Cavia porcellus Uncharacterized protein (RAB5A)

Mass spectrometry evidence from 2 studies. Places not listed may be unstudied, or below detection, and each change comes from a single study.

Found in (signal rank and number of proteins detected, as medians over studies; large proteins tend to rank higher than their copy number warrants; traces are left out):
- retina: #1500 of 6600 (1 study)
- sclera: #1600 of 6100 (1 study)
- cochlea: #730 of 1300 (1 study)
- choroid: #3400 of 6700 (1 study)